# Ribosomal RNA processing protein 1 homolog (rrp-1) in Caenorhabditis elegans

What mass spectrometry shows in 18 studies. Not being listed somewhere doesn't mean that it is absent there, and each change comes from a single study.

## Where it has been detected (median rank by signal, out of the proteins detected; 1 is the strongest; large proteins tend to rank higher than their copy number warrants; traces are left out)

- gonad: rank 560 of 2500 (1 study)
- young adult: rank 910 of 5200 (2 studies, 710 to 1100)
- whole body: rank 2100 of 5200 (6 studies, 1100 to 3000)
- whole animal: rank 2200 of 5000 (3 studies, 1300 to 2800)
- L4 larva: rank 2400 of 6000 (1 study)
- larva: rank 1800 of 3300 (1 study)
- whole organism: rank 2400 of 4100 (4 studies, 1800 to 3000)

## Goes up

- ncl-1 RNAi vs control RNAi at adult day 2 [whole adult Caenorhabditis elegans worms fed E. coli HT115]: 1.6× (n=5)
- ncl-1 RNAi vs control RNAi at adult day 6 [whole adult Caenorhabditis elegans worms fed E. coli HT115]: 2.2× (n=5)
- ncl-1 RNAi vs control RNAi at adult day 12 [whole adult Caenorhabditis elegans worms fed E. coli HT115]: 2.8× (n=5)

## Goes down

- day 6 vs day 0, wild type [insoluble protein aggregates from Caenorhabditis elegans]: 1.8× (n=3)
- tif-1A RNAi vs control RNAi at adult day 12 [whole adult Caenorhabditis elegans worms fed E. coli HT115]: 1.7× (n=5)
- adult day 12 vs adult day 2, both control RNAi [whole adult Caenorhabditis elegans worms fed E. coli HT115]: 3.1× (n=5)

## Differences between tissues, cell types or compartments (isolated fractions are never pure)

- gonad vs intestine, single-worm tissue [Caenorhabditis elegans]: 28× higher (n=6)
- gonad vs intestine, tissue pooled from five worms [Caenorhabditis elegans]: 5.8× higher (n=4)